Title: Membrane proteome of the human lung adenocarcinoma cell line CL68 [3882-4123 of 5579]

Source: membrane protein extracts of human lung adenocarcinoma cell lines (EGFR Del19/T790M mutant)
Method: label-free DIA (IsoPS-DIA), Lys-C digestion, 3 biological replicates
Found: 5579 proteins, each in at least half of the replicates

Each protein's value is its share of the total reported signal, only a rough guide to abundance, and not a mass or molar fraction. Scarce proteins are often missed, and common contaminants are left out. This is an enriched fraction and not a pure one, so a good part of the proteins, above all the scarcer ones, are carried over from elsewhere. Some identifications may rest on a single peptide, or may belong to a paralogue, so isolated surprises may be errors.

CNK3/IPCEF1/CNKSR3 [11 ppm]
ARHGEF7 [11 ppm]
COL12A1 [11 ppm]
PPAT [11 ppm]
UBR5 [11 ppm]
PATJ [11 ppm]
AAK1 [11 ppm]
DNTTIP2 [11 ppm]
CAV2 [11 ppm]
PLSCR3 [11 ppm]
COX10 [11 ppm]
ACSS2 [11 ppm]
LCN2 [11 ppm]
FANCD2 [11 ppm]
COPS5 [11 ppm]
ANO9 [11 ppm]
LRRTM1 [11 ppm]
WASHC1/WASH4P/WASH3P/… [11 ppm]
ENDOG [11 ppm]
RALGAPB [11 ppm]
AK1 [11 ppm]
WDR45B [11 ppm]
STAU1 [11 ppm]
RCL1 [11 ppm]
PAG1 [11 ppm]
FLCN [11 ppm]
MPZL3 [11 ppm]
SRPK1 [11 ppm]
MUC16 [11 ppm]
PRKAR2A [11 ppm]
SRFBP1 [11 ppm]
AP1S2 [11 ppm]
ACP1 [11 ppm, seen in 2 of 3]
ARHGAP26 [11 ppm]
CRELD2 [11 ppm]
RUNDC1 [10 ppm]
NKAP [10 ppm]
GFPT2 [10 ppm]
PDZD11 [10 ppm]
LCP1 [10 ppm]
HEATR3 [10 ppm]
LIPG [10 ppm]
MPP7 [10 ppm]
TMEM131L [10 ppm]
GSK3B [10 ppm]
SNX25 [10 ppm]
EPS8L1 [10 ppm]
VARS2 [10 ppm]
MAN2B1 [10 ppm]
CARS1 [10 ppm]
ELOC [10 ppm]
ACOX1 [10 ppm]
PGAP6 [10 ppm]
H6PD [10 ppm]
IGSF1 [10 ppm, seen in 2 of 3]
MYRF [10 ppm]
VPS53 [10 ppm]
ZC3H7A [10 ppm]
SUPV3L1 [10 ppm]
LYRM1 [10 ppm]
HSF1 [10 ppm]
MACROH2A2 [10 ppm]
LHFPL2 [10 ppm]
TRUB2 [10 ppm]
GNPTG [10 ppm]
FABP5 [10 ppm]
ARFGAP1 [10 ppm]
SEC11C [10 ppm]
NUP153 [10 ppm]
GCLC [10 ppm]
ARMH3 [10 ppm]
TSHR [10 ppm]
COX6B1 [10 ppm]
SMIM19 [10 ppm]
GALNT11 [10 ppm]
MAP2K3 [10 ppm]
NOTCH3 [10 ppm]
THOC7 [10 ppm]
IK [10 ppm]
CSK [10 ppm]
NEK9 [10 ppm]
ITPRID2 [10 ppm]
H1-3 [10 ppm]
SNX2 [10 ppm]
NSUN4 [10 ppm]
ADCK2 [10 ppm]
RNF20 [10 ppm]
NAP1L4 [10 ppm]
TMEM231 [10 ppm]
CAPZA2 [10 ppm]
SPTB [10 ppm]
STK24 [10 ppm]
EPS15 [10 ppm]
DPF2 [10 ppm]
PHYKPL [10 ppm]
GJB3 [10 ppm]
KNSTRN [10 ppm]
EDC3 [10 ppm]
NRK [10 ppm]
NIBAN2 [10 ppm]
UPF2 [10 ppm]
ABCA8 [10 ppm]
MR1 [10 ppm]
AFAP1 [10 ppm]
RASA2 [10 ppm]
KDM1A [10 ppm]
TK1 [10 ppm]
PRPF4 [10 ppm]
RBM4B/RBM4 [10 ppm]
THUMPD3 [10 ppm]
TRAPPC9 [10 ppm]
ADK [10 ppm]
STRIP1 [10 ppm]
SLC7A8 [10 ppm]
TMEM134 [10 ppm]
MGA [10 ppm]
TXNL1 [10 ppm]
CGGBP1 [10 ppm]
MECR [10 ppm]
SLC37A1 [10 ppm]
NOA1 [9.9 ppm]
SERPINB1 [9.9 ppm]
COPZ1 [9.9 ppm]
LZTS2 [9.9 ppm]
STK3 [9.9 ppm]
MLH1 [9.9 ppm]
LMBRD1 [9.9 ppm]
VEZF1 [9.9 ppm]
ERAP2 [9.9 ppm]
CPVL [9.8 ppm]
ILKAP [9.8 ppm]
DOCK5 [9.8 ppm]
COPS3 [9.8 ppm]
XPOT [9.8 ppm]
OVCA2 [9.8 ppm, seen in 2 of 3]
GFM2 [9.8 ppm]
SRRM1 [9.8 ppm]
MFSD14A [9.8 ppm]
MTMR12 [9.8 ppm]
TPD52 [9.8 ppm]
DCTN3 [9.8 ppm]
ABCG2 [9.8 ppm]
PPP1R9A [9.8 ppm]
SPEN [9.8 ppm]
MARK1 [9.8 ppm]
SART1 [9.7 ppm]
SEC14L1 [9.7 ppm]
CDC42BPG [9.7 ppm]
STK10 [9.7 ppm]
TOE1 [9.7 ppm]
TOMM34 [9.7 ppm]
TMEM106A [9.7 ppm, seen in 2 of 3]
SMARCB1 [9.7 ppm]
GPHN [9.7 ppm]
GLUL [9.7 ppm]
KDELR2 [9.7 ppm]
WBP11 [9.7 ppm]
BCAR1 [9.7 ppm]
COPS4 [9.6 ppm]
MARCHF8 [9.6 ppm]
USP14 [9.6 ppm]
CHST3 [9.6 ppm]
MCF2 [9.6 ppm]
VPS11 [9.6 ppm]
PUS1 [9.6 ppm]
SLC43A1 [9.6 ppm]
PAF1 [9.6 ppm]
BLTP3B [9.6 ppm]
RHBDD3 [9.6 ppm]
LSM14A [9.6 ppm]
NAXE [9.6 ppm]
PCM1 [9.6 ppm]
XPO7 [9.6 ppm]
CNTNAP3 [9.6 ppm]
ZMYM3 [9.6 ppm]
RPS6KA1 [9.6 ppm]
STX2 [9.5 ppm]
NUP62 [9.5 ppm]
PTPN3 [9.5 ppm]
BDKRB2 [9.5 ppm]
UFC1 [9.5 ppm]
PTCD2 [9.5 ppm]
PECR [9.5 ppm]
EXOC1 [9.5 ppm]
ABCC2 [9.4 ppm]
ARHGAP35 [9.4 ppm]
THEM4 [9.4 ppm]
ACAD11 [9.4 ppm]
HACL1 [9.4 ppm]
LUC7L [9.4 ppm]
HNRNPDL [9.4 ppm]
GABPA [9.3 ppm]
ERCC3 [9.3 ppm]
COQ8A [9.3 ppm]
ABCA13 [9.3 ppm]
GUF1 [9.3 ppm]
MANEAL [9.3 ppm]
ESD [9.3 ppm]
ADIPOR2 [9.3 ppm, seen in 2 of 3]
TRIM24 [9.3 ppm]
LRRFIP1 [9.3 ppm]
FASTKD5 [9.3 ppm]
EXOSC10 [9.3 ppm]
ST3GAL5 [9.2 ppm]
NOL7 [9.2 ppm]
NOP16 [9.2 ppm]
SLC22A4 [9.2 ppm]
NDUFS5 [9.2 ppm]
PTGR2 [9.2 ppm]
PPFIBP2 [9.2 ppm, seen in 2 of 3]
CDK16 [9.2 ppm]
PYROXD1 [9.2 ppm]
GNA14 [9.2 ppm]
BTF3L4 [9.2 ppm]
TAF1/TAF1L [9.2 ppm]
TGFB1 [9.2 ppm]
BTN3A3 [9.2 ppm]
BTAF1 [9.1 ppm]
EMC2 [9.1 ppm]
SLC41A2 [9.1 ppm]
EIF3K [9.1 ppm]
WDR26 [9.1 ppm]
CRYBG1 [9.1 ppm]
FERMT2 [9.1 ppm]
MLYCD [9.1 ppm]
FAAH2 [9.1 ppm]
RCE1 [9.1 ppm]
LLGL1 [9.1 ppm]
CBX5 [9.1 ppm]
ASS1 [9.1 ppm]
UBA6 [9.1 ppm]
GPS1 [9.1 ppm]
OSGEP [9.1 ppm]
KRI1 [9 ppm, seen in 2 of 3]
CNOT10 [9 ppm]
RALGAPA2 [9 ppm]
MTFR1 [9 ppm, seen in 2 of 3]
SUGT1 [9 ppm]
LEMD3 [9 ppm]
MAGOH/MAGOHB [9 ppm]
ELFN2 [9 ppm]
VPS8 [9 ppm]